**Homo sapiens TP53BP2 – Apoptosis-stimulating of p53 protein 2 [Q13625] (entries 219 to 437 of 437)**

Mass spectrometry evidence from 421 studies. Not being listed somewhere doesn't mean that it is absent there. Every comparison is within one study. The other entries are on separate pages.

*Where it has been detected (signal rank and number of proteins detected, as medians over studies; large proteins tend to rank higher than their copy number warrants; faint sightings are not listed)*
HFFF-TERT fibroblasts (Homo sapiens with human cytomegalovirus) — #4000 of 5800 (1 study)
osteoblasts — #4400 of 7100 (1 study)
1BR3-hTERT cells — #4500 of 7400 (1 study)
cultured adipocytes — #4000 of 6000 (1 study)
ovarian tumor — #4700 of 8100 (2 studies, 4500 to 4900)
Calu-3 cells (Homo sapiens with Severe acute respiratory syndrome coronavirus 2) — #4500 of 7400 (3 studies, 3400 to 4800)
iPSC-derived astrocytes — #4400 of 6900 (2 studies, 4100 to 4600)
MCF-7 cells — #4500 of 7300 (7 studies, 340 to 5600)
SK-N-BE(2) cells — #4300 of 6800 (2 studies, 3900 to 4700)
GAMG cells — #4400 of 7000 (2 studies, 4300 to 4400)
fibroblasts (Homo sapiens with Human betaherpesvirus 5) — #4400 of 6900 (1 study)
cardiac organoids — #4300 of 6600 (1 study)
kidney endothelial cells — #4900 of 8500 (1 study)
tumor — #4200 of 6200 (1 study)
AsPC-1 cells — #4300 of 6700 (1 study)
KG-1 cells — #4100 of 6000 (1 study)
LS1034 cells — #4700 of 7900 (1 study)
cultured cancer cells — #4900 of 8300 (1 study)
VCaP cells — #4500 of 7100 (1 study)
Huh7 cells (Homo sapiens with SARS coronavirus) — #4300 of 6500 (1 study)
OCI-Ly1 cells — #4800 of 7900 (1 study)
cardiac endothelial cells — #5000 of 8400 (1 study)
SaOS-2 cells — #4500 of 7000 (1 study)
Calu-3 cells — #4700 of 7400 (2 studies, 4400 to 4900)
LP-1 cells — #4900 of 8100 (1 study)
LX-2 cells — #4700 of 7300 (2 studies, 4300 to 5000)
KCNR cells — #5100 of 8700 (1 study)
HT-1080 cells — #5100 of 8500 (2 studies, 4900 to 5300)
Jurkat cells — #4800 of 7700 (5 studies, 3200 to 5100)
OV81.2 cells — #4700 of 7200 (1 study)
DAOY cells — #4600 of 7000 (1 study)
LPS141 cells — #5000 of 8200 (1 study)
proximal tubular epithelial cells — #4400 of 6400 (1 study)
HepG2 cells — #5100 of 8200 (6 studies, 4300 to 5700)
NCI-H2030 cells — #5000 of 7900 (1 study)
exocrine pancreas — #4600 of 6700 (1 study)
A431 cells — #5000 of 8000 (2 studies)
THP-1 macrophages (Homo sapiens with Vaccinia virus) — #4800 of 7200 (1 study)
293T cells — #4900 of 7600 (1 study)
Caco-2 cells (Homo sapiens with Severe acute respiratory syndrome coronavirus 2) — #4800 of 7400 (1 study)
Huh7 cells (Homo sapiens with Severe acute respiratory syndrome coronavirus 2) — #4900 of 7600 (1 study)
293T cells (Homo sapiens with Severe acute respiratory syndrome coronavirus 2) — #5000 of 7600 (1 study)
PSN1 cells — #5400 of 8900 (1 study)
breast — #4900 of 7300 (1 study)
SK-MEL-147 cells — #5100 of 8000 (1 study)
cholangiocytes — #5000 of 7500 (1 study)
endothelial colony forming cells — #5200 of 8300 (1 study)
synovial membrane — #4800 of 7000 (1 study)
NCI-H1975 cells — #5200 of 7900 (1 study)
A549 cells (Homo sapiens with Influenza A virus) — #5600 of 8800 (2 studies, 5000 to 6200)
BLM cells — #5200 of 7700 (1 study)
SK-MEL-2 cells — #5400 of 8000 (1 study)
prefrontal cortex — #5700 of 8500 (1 study)

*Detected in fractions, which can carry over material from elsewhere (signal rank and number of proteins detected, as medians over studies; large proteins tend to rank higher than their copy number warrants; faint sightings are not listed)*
fibroblasts, organelles (Homo sapiens with Murine respirovirus) — #1700 of 6700 (1 study)
fibroblasts, organelles — #1900 of 6700 (1 study)

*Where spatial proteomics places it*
nucleus — U2OS cells, CFBE41o- cells
plasma membrane (UniProt gives cytoplasm and perinuclear region) — fibroblasts, HEK293 cells
cytosol, including cytoskeleton — NCI-H322 cells, U251 cells

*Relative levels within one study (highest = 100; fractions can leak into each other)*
biliary tract cancer cell lines 100, kidney cancer cell lines 88, endometrium cancer cell lines 64, bone cancer cell lines 61, down to upper aerodigestive tract cancer cell lines 40
SUM149PT cells 100, BT-20 cells 89, MDA-MB-157 cells 82, CAL-51 cells 79, down to T47D cells 42
HCC1599 cells 100, BT-549 cells 66, HCC1937 cells 56, MDA-MB-231 cells 56, down to MDA-MB-453 cells 32
embryoid bodies 100, induced pluripotent stem cells 58, foreskin fibroblasts 56
SH-4 cells 100, A375 cells 62, SK-MEL-1 cells 60, SK-MEL-3 cells 45, down to G-361 cells 38
SU.86.86 cells 100, COR-L24 cells 62, TT cells 50, KYSE-270 cells 46
HEK293T cells 100, SK-N-AS cells 92, CAL-33 cells 54, Jurkat cells 31
HEK293T cells 100, RPE1 cells 88, U2OS cells 69, HCT116 cells 57
PH5CH hepatocytes 100, Hep3B cells 97, HLF cells 72, HLE cells 64, down to HepG2 cells 19
PANC-1 cells 100, SW1990 cells 57, Panc 10.05 cells 47, HPAC cells 43, down to MIA PaCa-2 cells 30
PH5CH cells 100, Hep3B cells 98, PH5CM-LTb1 cells 82, HLF cells 72, down to HepG2 cells 19
JHOC-5 cells 100, KURAMOCHI cells 64, ES-2 cells 35, IGROV1 cells 34, down to SK-OV-3 cells 23
K562 cells 100, MOLM-16 cells 62, NOMO-1 cells 34
fractions of HEK293T cells: whole 100, microsomes 65, REEP5-positive ER membrane vesicles 56
fractions of MDA-MB-231 cells: large extracellular vesicles 100, motile vesicles 98, blebbisomes 78, small extracellular vesicles 41

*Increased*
SARS-CoV-2 infection vs mock, both vehicle-treated, in primary normal human bronchial epithelial cells (NHBE) grown in culture: 1.5-fold (n=6)
embryoid bodies vs iPSCs, in embryoid bodies differentiated from human hi12 iPSCs vs human hi12 induced pluripotent stem cells: 1.7-fold (n=3)
orthochromatic stage vs polychromatophilic stage, in FACS-sorted erythroid cells from in vitro differentiation of human CD34+ hematopoietic stem and progenitor cells: 4.8-fold (n=4)
day 2 vs day 0 of neuronal differentiation, in H9 human embryonic stem cells differentiating into induced neurons by NGN2 induction: 1.4-fold (n=2)
day 6 vs day 0 of neuronal differentiation, in H9 human embryonic stem cells differentiating into induced neurons by NGN2 induction: 1.3-fold (n=2)
iPSC 201B7 vs parental dermal fibroblasts, in human induced pluripotent stem cells 201B7 vs human dermal fibroblasts HDF1388 in culture: 1.7-fold (n=3)
day 4 of differentiation vs day 0 iPSCs, in human Ff-I01 iPSCs differentiated into hepatocyte-like cells in 2D culture: 2.1-fold (n=2)
day 7 of differentiation vs day 0 iPSCs, in human Ff-I01 iPSCs differentiated into hepatocyte-like cells in 2D culture: 1.4-fold (n=3)
ZNF217 knockout vs wild type, in human RC-K8 lymphoma cell clones: 1.4-fold (n=4)
day 8 vs day 0 of neuronal induction, 2D culture, in human ReNcell neural stem cells differentiated into neurons: 1.3-fold (n=2)
12 h after enzymatic dissociation vs undissociated monolayer, in human induced pluripotent stem cell-derived retinal pigment epithelium monolayers: 1.4-fold (n=3)
VZV infection (22 h) vs uninfected, in human SK-N-BE2 neuroblastoma cells: quantified only in VZV 22 h (n=4)
MZ1-resistant vs parental, in human SUM159 breast cancer cells: 2.1-fold (n=4)

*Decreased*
CR-1-31-B (10 nM, 36 h) vs DMSO, in BRAF-inhibitor-resistant human A375R melanoma cells selected with PLX4032: 1.8-fold (n=4)
SARS-CoV-2 infection (24 h) vs mock, in human A549-ACE2 cells: 1.9-fold (n=4)
EBV infection (28 days) vs uninfected, in primary B cells isolated from human peripheral blood and cultured: 1.8-fold (n=3)
prototypic OROV BeAn infection vs mock, in brain organoids derived from human induced pluripotent stem cells: 2-fold (n=3)
cortical organoids (IDMA medium) vs undifferentiated iPSCs, in 10-week cortical organoids differentiated from human induced pluripotent stem cells vs human induced pluripotent stem cells (UCLiOO017-A-1 line): quantified only in iPSC (n=3)
rosiglitazone vs solvent control, in adipocytes differentiated in culture from stromal vascular fraction cells of human subcutaneous adipose tissue: 1.6-fold (n=7)
MRPS27 knockout vs wild type, in human HEK293 cells: quantified only in wild-type (n=4)
cysteine-free medium vs complete medium (24 h), in human HEK293T cells: 1.9-fold (n=4)
testosterone, follistatin and myokine cocktail combined vs untreated, in human embryonic stem cell-derived skeletal muscle myotubes (GENEA016 line) differentiated in culture: 1.8-fold (n=3)
Ngn2-induced neurons (18 days) vs hiPSCs, in human hiPSC-derived Ngn2-induced neurons vs human hiPSCs: 2.5-fold (n=2)
9 days of differentiation vs undifferentiated iPSCs, in human iPSC-derived NGN2-induced glial-free excitatory neurons (igNeurons) differentiated from iPSCs: 4.8-fold (n=3)
day 40 neurons vs undifferentiated iPSCs, in human iPSC-derived NGN2-induced glial-free excitatory neurons (igNeurons) differentiated from iPSCs: quantified only in iPSC day 0 (n=3)
day 7 of neuronal induction vs undifferentiated iPSCs, in human iPSC-derived cells carrying doxycycline-inducible NGN2, cultured feeder-free: 1.7-fold (n=3)
day 14 of neuronal induction vs undifferentiated iPSCs, in human iPSC-derived cells carrying doxycycline-inducible NGN2, cultured feeder-free: 2.1-fold (n=3)
lesional psoriasis skin vs healthy control skin, in laser-microdissected inner epidermis (excluding stratum corneum) of human skin biopsies: 1.8-fold (n=8)
day 10 of neuronal differentiation vs undifferentiated iPSCs, in human KOLF2.1J iPSCs differentiated into neurons in culture: 1.7-fold (n=5)
day 14 of neuronal differentiation vs undifferentiated iPSCs, in human KOLF2.1J iPSCs differentiated into neurons in culture: 2.9-fold (n=5)
day 21 of neuronal differentiation vs undifferentiated iPSCs, in human KOLF2.1J iPSCs differentiated into neurons in culture: 4.2-fold (n=5)
day 28 of neuronal differentiation vs undifferentiated iPSCs, in human KOLF2.1J iPSCs differentiated into neurons in culture: 3.3-fold (n=5)
day 5 vs day 0 of doxycycline-induced NGN3 differentiation, in human NGN3-inducible iPSC-derived neurons (NGN3m line) differentiated in culture: quantified only in Day 0 (n=3)
day 5 vs day 3 of doxycycline-induced NGN3 differentiation, in human NGN3-inducible iPSC-derived neurons (NGN3m line) differentiated in culture: quantified only in Day 3 (n=3)
chronic BRAF-inhibitor resistant vs parental, both DMSO-treated, in human K029A melanoma cells: 1.4-fold (n=3)
compound T (48 h) vs DMSO, in human LNCaP cells: 1.9-fold (n=3)
doxycycline-induced CDS2 knockout vs DMSO vehicle, in human OMM2.5 uveal melanoma cells expressing Cas9 with a doxycycline-inducible CDS2 sgRNA: 1.5-fold (n=3)
500 nM brequinar (7 days) vs DMSO, in human PaTu-8902 pancreatic cancer cells: 1.4-fold (n=3)
5 uM brequinar (7 days) vs DMSO, in human PaTu-8902 pancreatic cancer cells: 1.4-fold (n=3)
palbociclib 6 days vs 2 days, in human RPE1 cells arrested in G1 with palbociclib: 1.3-fold (n=3)
enlarged cells vs contact-inhibited cells, both in palbociclib for 6 days, in human RPE1 cells arrested in G1 with palbociclib: 1.3-fold (n=3)
differentiation for 10 days vs undifferentiated, wild type, in human SH-SY5Y neuroblastoma cells: 2-fold (n=3)
hypoxia vs normoxia, both at pH 7.4, in human SW1222 colorectal cancer cells: 2.1-fold (n=3)
SW620 vs SW480 cells, in human SW620 colorectal adenocarcinoma cells vs human SW480 colorectal adenocarcinoma cells: 1.4-fold (n=3)
MVA infection (12 h) vs mock-infected (12 h), in PMA-differentiated human THP-1 macrophages: 1.3-fold (n=2)

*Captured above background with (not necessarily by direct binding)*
CAR-BirA BioID vs control construct, in streptavidin pull-downs from human 16HBE bronchial epithelial cells: 6.3-fold (n=4)
MYC-BioID2-WWTR1 (TAZ) pull-down vs empty MYC-BioID2 pull-down, in streptavidin pull-downs from primary human cardiac fibroblasts expressing BioID2 constructs: quantified only in TAZ bait (n=2)
FLAG-TurboID-UPF1 vs FLAG-TurboID alone, in SMG7 knockout cells with SMG5 knockdown, in streptavidin pull-downs of biotinylated proteins from human Flp-In T-REx 293 cells expressing FLAG-TurboID constructs: quantified only in UPF1 KO+SMG5 KD (n=3)
miniTurbo-NEDD4-1 proximity labeling vs miniTurbo alone, in streptavidin pull-downs of biotinylated proteins from human T-REx Flp-In HEK293 cells expressing Flag-miniTurbo: 6.2-fold (n=2)
BirA*-FLAG-HDLBP induced (doxycycline) vs uninduced, both with biotin, in streptavidin pull-downs of biotinylated proteins from human HEK293 Flp-In T-REx cells carrying BirA*-FLAG-HDLBP: quantified only in HDLBP BioID (n=2)
YAP1 pull-down vs GFP alone pull-down, in Strep-Tactin pull-downs of SH-tagged bait proteins from tetracycline-induced human T-REx HEK293 Flp-In cells: quantified only in YAP1 untreated (n=3)
TurboID-CFTR WT pull-down vs non-transfected cells, in streptavidin pull-downs of biotinylated proteins from human HEK293 cells: quantified only in TurboID-CFTR WT (n=4)
TurboID-SCAPER pull-down vs untagged cells, both with combretastatin A4, in streptavidin pull-downs of biotinylated proteins from human Flp-In T-REx HEK293 cells: 2.8-fold (n=2)
GFP-NRBP1 pull-down vs wild-type cells (no GFP), untreated, in anti-GFP pull-downs from human HEK293 cells: 2.6-fold (n=5, technical repeats)
TwinStrep-AMPK alpha1 pull-down vs vector control pull-down, in Strep affinity pull-downs from human HEK293T cells: 7.7-fold (n=3)
PPP1CA-FLAG pull-down (non-targeting siRNA) vs empty FLAG vector, in anti-FLAG pull-downs from human HEK293T cells: quantified only in PPP1CA siCTRL (n=3)
PPP1CA-FLAG pull-down (URI1 siRNA) vs empty FLAG vector, in anti-FLAG pull-downs from human HEK293T cells: quantified only in PPP1CA siURI1 (n=3)
BirA*-LSD1 pull-down vs BirA*-NLS, in streptavidin pull-downs from human HEK293T cells transiently expressing BirA* fusion proteins: 13-fold (n=3)
HDAC1-BirA* pull-down vs BirA*-NLS, in streptavidin pull-downs from human HEK293T cells transiently expressing BirA* fusion proteins: 4.6-fold (n=3)
BirA*-CoREST1 pull-down vs BirA*-NLS, in streptavidin pull-downs from human HEK293T cells transiently expressing BirA* fusion proteins: 3.7-fold (n=3)
BirA*-PHF21A pull-down vs BirA*-NLS, in streptavidin pull-downs from human HEK293T cells transiently expressing BirA* fusion proteins: 7.1-fold (n=3)
APEX2-SEC13 vs APEX2 alone, in TECPR2 mutant cells, in human 293T cells expressing APEX2 alone or APEX2-tagged ER exit site components: quantified only in MUT SEC13 (n=4)
miniTurbo-CSNK1G1 (30 min biotin) vs miniTurbo-V5 alone (60 min biotin), in streptavidin pull-downs from human HEK293T cells: quantified only in CK1γ1 bait (n=3)
TRMT112-BirA* pull-down vs BirA* alone, in BioID streptavidin pull-downs from human HEK293T cells: 2.9-fold (n=5)
TurboID::SQSTM1 pull-down vs TurboID alone, in streptavidin pull-downs of biotinylated proteins from human HEK-293T cells transduced with lentiviral constructs: 3.3-fold (n=4)
BioID1-LRRK2 pull-down vs BioID1 tag alone, in BioID1 streptavidin pull-downs from human HEK293T cells: 3.5-fold (n=8)
BioID2-LRRK2 pull-down vs BioID2 tag alone, in BioID2 streptavidin pull-downs from human HEK293T cells: 15-fold (n=9)
FLAG-YAP S127A pull-down vs GFP control pull-down, in anti-FLAG pull-downs from human umbilical vein endothelial cells (HUVECs) transduced with adenovirus: quantified only in YAP bait (n=3)
BirA-YAP pull-down vs BirA empty, in streptavidin BioID pull-downs from human LX-2 hepatic stellate cells: quantified only in BirA-YAP (n=3)
BirA-TAZ pull-down vs BirA empty, in streptavidin BioID pull-downs from human LX-2 hepatic stellate cells: quantified only in BirA-TAZ (n=3)
TurboID-TRIM52 pull-down vs TurboID-EGFP pull-down, both untreated, in streptavidin pull-downs of biotinylated proteins from human RKO cells expressing TurboID-TRIM52 vs streptavidin pull-downs of biotinylated proteins from human RKO cells expressing TurboID-EGFP: 4.1-fold (n=3)
APEX2-CCNF biotinylation with biotin-phenol vs without biotin-phenol, in streptavidin pull-downs from human SH-SY5Y cells stably expressing myc-APEX2-CCNF: quantified only in with biotin-phenol (n=3)

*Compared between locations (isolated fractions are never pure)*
late vs early endosomes, infected without amphotericin B, in Homo sapiens A549 cells: 2.3-fold lower (n=3)
nucleus vs cytosol, resting cells, in Homo sapiens CD4+ T cells: 1.8-fold lower (n=3)
membrane/organelle fraction vs cytosol, resting cells, in Homo sapiens CD4+ T cells: 2-fold lower (n=3)
nuclear fraction vs cytoplasmic fraction, in Homo sapiens HEK293F cells: 1.7-fold higher (n=4)
microsomes vs cell lysate, in human HEK293T cells expressing cleavable epitope-tagged REEP5: 1.6-fold lower (n=3)
microsomes vs cell lysate, in human HEK293T cells expressing cleavable epitope-tagged SEC61b: 1.5-fold lower (n=3)
HepG2 cells vs PH5CH hepatocytes, in Homo sapiens: 5.3-fold lower (n=3)
HLE cells vs PH5CH hepatocytes, in Homo sapiens: 1.6-fold lower (n=3)
KURAMOCHI vs OVSAHO cells, in Homo sapiens: 1.9-fold higher (n=6)
KURAMOCHI vs NIHOVCAR3 cells, in Homo sapiens: 1.8-fold higher (n=6)
KURAMOCHI vs CAOV3 cells, in Homo sapiens: 2.7-fold higher (n=6)
MoVes vs small EVs, in extracellular vesicles from human MDA-MB-231 breast cancer cells: 2.2-fold higher (n=3)

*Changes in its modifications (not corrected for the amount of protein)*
S100 phosphorylation (Q13625): 30 min anti-IgM stimulation vs unstimulated, both with DMSO solvent, in human BL-2 Burkitt lymphoma cells: 1.4-fold higher (n=2)
S121 phosphorylation (Q13625): 4 days vs 0 min of differentiation, in human pluripotent stem cells differentiating into cerebral organoids: 1.3-fold lower (n=4)
S121 phosphorylation (Q13625): 8 days vs 0 min of differentiation, in human pluripotent stem cells differentiating into cerebral organoids: 1.5-fold lower (n=4)
S206 phosphorylation (Q13625): vvDD-IL2 vaccinia virus infection vs mock, in human PANC-1 pancreatic carcinoma cells: 1.8-fold higher (n=4)
S354 phosphorylation (Q13625): 10% serum (10 min) vs untreated, in human BT-474 cells: 31-fold higher (n=4)
S458 phosphorylation (Q13625): 10% serum (10 min) vs untreated, in human BT-474 cells: 1.9-fold lower (n=4)
S458 phosphorylation (Q13625): 10% serum (10 min) vs untreated, in human MIA PaCa-2 cells: 1.8-fold lower (n=4)
S480 phosphorylation (Q13625): hypoxia and glucose deprivation vs normoxia and glucose-replete, in human 5637 bladder cancer cells: 1.8-fold higher (n=3)
S480 phosphorylation (Q13625): CT45 siRNA vs control siRNA, untreated, in human 59M ovarian cancer cells: 1.5-fold lower (n=4)
S480 phosphorylation (Q13625): VEGFA (5 min) vs untreated, in human coronary artery endothelial cells in culture: 2.7-fold lower (n=4)
S480 phosphorylation (Q13625): VEGFA (15 min) vs untreated, in human coronary artery endothelial cells in culture: 2.1-fold lower (n=4)
S480 phosphorylation (Q13625): MRTX1257 (24 h) vs DMSO, in human MIA PaCa-2 pancreatic cancer cells: 2-fold higher (n=4)
S480 phosphorylation (Q13625): z-VAD-FMK added to carfilzomib vs carfilzomib alone, in human MM.1S multiple myeloma cells: 1.8-fold higher (n=3)
S480 phosphorylation (Q13625): cisplatin for 24 h vs untreated, V5-CT45 cells, in human OVCAR5 ovarian cancer cells: 1.8-fold lower (n=4)
S480 phosphorylation (Q13625): brigatinib (2.5 µM, 24 h) vs untreated, in human OVCAR-8 ovarian cancer cells: 2.7-fold lower (n=3)
S480 phosphorylation (Q13625): vvDD-IL2 vaccinia virus infection vs mock, in human PANC-1 pancreatic carcinoma cells: 1.6-fold lower (n=4)
S480 phosphorylation (Q13625): USP7 inhibitor (2 h) vs untreated, in human retinal pigment epithelial cells: 1.3-fold lower (n=3)
S480 phosphorylation (Q13625): DYRK1B-SFB overexpression (doxycycline, 36 h) vs DYRK1B control line, in human RPE1 epithelial cells: 1.3-fold higher (n=2)
S480 phosphorylation (Q13625): 2 µM rosiglitazone vs solvent control, in differentiated human SGBS adipocytes at day 12: 2.4-fold lower (n=4)
S480 phosphorylation (Q13625): 10 µM ALGERNON (72 h) vs untreated, in human U251 glioblastoma cells: 1.6-fold lower (n=4)
S481 phosphorylation (Q13625): 30 min anti-IgM stimulation vs unstimulated, both with DMSO solvent, in human BL-2 Burkitt lymphoma cells: 2.1-fold lower (n=2)
S481 phosphorylation (Q13625): brigatinib (2.5 µM, 24 h) vs untreated, in human OVCAR-8 ovarian cancer cells: 2.6-fold lower (n=3)
S481 phosphorylation (Q13625): DYRK1B-SFB overexpression (doxycycline, 36 h) vs DYRK1B control line, in human RPE1 epithelial cells: 2.9-fold higher (n=2)
S556 phosphorylation (Q13625): RICTOR shRNA vs scrambled shRNA, both not irradiated, in human ACHN kidney cancer cells with RICTOR shRNA vs human ACHN kidney cancer cells with scrambled shRNA: 6.2-fold higher (n=4)
S556 phosphorylation (Q13625): 30 min anti-IgM stimulation vs unstimulated, both with DMSO solvent, in human BL-2 Burkitt lymphoma cells: 2.3-fold higher (n=2)
S556 phosphorylation (Q13625): 10% serum (10 min) vs untreated, in human BT-474 cells: 140-fold lower (n=4)
S556 phosphorylation (Q13625): 10% serum (10 min) vs untreated, in human cardiac myocytes (HCM) in culture: 2.3-fold higher (n=4)
S556 phosphorylation (Q13625): 10% serum (10 min) vs untreated, in human HaCaT cells: 1.9-fold higher (n=4)
S556 phosphorylation (Q13625): Salmonella infection (30 min) vs uninfected, in human HCT116 cells: 2.6-fold higher (n=3)
S556 phosphorylation (Q13625): Salmonella infection (2 h) vs uninfected, in human HCT116 cells: 2-fold higher (n=3)
S556 phosphorylation (Q13625): vvDD-IL2 vaccinia virus infection vs mock, in human PANC-1 pancreatic carcinoma cells: 1.4-fold higher (n=4)
S556 phosphorylation (Q13625): USP7 inhibitor (2 h) vs untreated, in human retinal pigment epithelial cells: 2.4-fold higher (n=3)
S556 phosphorylation (Q13625): USP7 inhibitor (4 h) vs untreated, in human retinal pigment epithelial cells: 2.9-fold higher (n=2)
S556 phosphorylation (Q13625): okadaic acid vs untreated, in human retinal pigment epithelial cells: 1.8-fold higher (n=3)
S556 phosphorylation (Q13625): DYRK1B-SFB overexpression (doxycycline, 36 h) vs DYRK1B control line, in human RPE1 epithelial cells: 2.1-fold higher (n=2)
S556 phosphorylation (Q13625): DYRK1A(WT)-SFB overexpression vs parental, in human RPE-1 retinal pigment epithelial cells: 2.1-fold higher (n=4)
S556 phosphorylation (Q13625): kinase-dead DYRK1A(K188R)-SFB vs wild-type DYRK1A-SFB overexpression, in human RPE-1 retinal pigment epithelial cells: 2.3-fold lower (n=4)
S556 phosphorylation (Q13625): 4 days vs 0 min of differentiation, in human pluripotent stem cells differentiating into cerebral organoids: 1.4-fold lower (n=4)
S556 phosphorylation (Q13625): lipid-tethered Siglec-9 glycopolypeptide vs vehicle, both with LPS for 5 min, in CMAS knockout THP-1 macrophages stimulated with LPS: 2-fold higher (n=3)
S556 phosphorylation (Q13625): trametinib (1 µM, 2 h) vs DMSO, in human WM239a melanoma cells stably expressing BRAF V600E: 2.5-fold lower (n=4)
S558 phosphorylation (Q13625): 10% serum (10 min) vs untreated, in human BT-474 cells: 120-fold higher (n=4)
S569 phosphorylation (Q13625): 10% serum (10 min) vs untreated, in human cardiac myocytes (HCM) in culture: 2.2-fold higher (n=4)
S569 phosphorylation (Q13625): 10% serum (10 min) vs untreated, in human DLD-1 cells: 2.1-fold higher (n=4)
S569 phosphorylation (Q13625): DYRK1B-SFB overexpression (doxycycline, 36 h) vs DYRK1B control line, in human RPE1 epithelial cells: 3.1-fold lower (n=2)
S576 phosphorylation (Q13625): 8 days vs 0 min of differentiation, in human pluripotent stem cells differentiating into cerebral organoids: 1.3-fold lower (n=4)
S673 phosphorylation (Q13625): cisplatin for 24 h vs untreated, V5 control cells, in human OVCAR5 ovarian cancer cells: quantified only in V5 cisplatin 24h (n=4)
S698 phosphorylation (Q13625): hypoxia and glucose deprivation vs normoxia and glucose-replete, in human 5637 bladder cancer cells: 1.7-fold lower (n=3)
S698 phosphorylation (Q13625): okadaic acid vs untreated, in human retinal pigment epithelial cells: 1.5-fold lower (n=3)
S714 phosphorylation (Q13625): cisplatin for 24 h vs untreated, V5-CT45 cells, in human OVCAR5 ovarian cancer cells: 1.7-fold lower (n=4)
S736 phosphorylation (Q13625): 10% serum (10 min) vs untreated, in human ML-1 cells: 8.6-fold higher (n=4)
S783 phosphorylation (Q13625): 10% serum (10 min) vs untreated, in human cardiac myocytes (HCM) in culture: 2.1-fold higher (n=4)
S783 phosphorylation (Q13625): cisplatin for 24 h vs untreated, V5-CT45 cells, in human OVCAR5 ovarian cancer cells: quantified only in CT45 untreated (n=4)
S783 phosphorylation (Q13625): vvDD-IL2 vaccinia virus infection vs mock, in human PANC-1 pancreatic carcinoma cells: 1.3-fold higher (n=4)
T355 phosphorylation (Q13625): Prostetin (250 nM, 1 h) vs DMSO, both stimulated with bFGF, in human D425 medulloblastoma cells: 1.5-fold lower (n=3)
T389 phosphorylation (Q13625): 30 min anti-IgM stimulation vs unstimulated, both with DMSO solvent, in human BL-2 Burkitt lymphoma cells: 3.1-fold higher (n=2)
T389 phosphorylation (Q13625): Prostetin (250 nM, 1 h) vs DMSO, both stimulated with bFGF, in human D425 medulloblastoma cells: 1.3-fold lower (n=3)
T389 phosphorylation (Q13625): 10% serum (10 min) vs untreated, in human HaCaT cells: 2.1-fold higher (n=4)
T567 phosphorylation (Q13625): USP7 inhibitor (2 h) vs untreated, in human retinal pigment epithelial cells: 1.3-fold higher (n=3)
T567 phosphorylation (Q13625): USP7 inhibitor (4 h) vs untreated, in human retinal pigment epithelial cells: 1.4-fold higher (n=2)
Y664 phosphorylation (Q13625): GLP-1 (100 nM) vs buffer with 10 mM glucose, in human pancreatic islets from an organ donor: 6.2-fold higher (n=4)
Y791 phosphotyrosine (Q13625): pirtobrutinib vs DMSO in wild-type BTK cells, in human TMD8 lymphoma cells expressing BTK: 1.5-fold higher (n=2)
Y791 phosphotyrosine (Q13625): pirtobrutinib vs DMSO in BTK L528W cells, in human TMD8 lymphoma cells expressing BTK: 1.3-fold higher (n=3)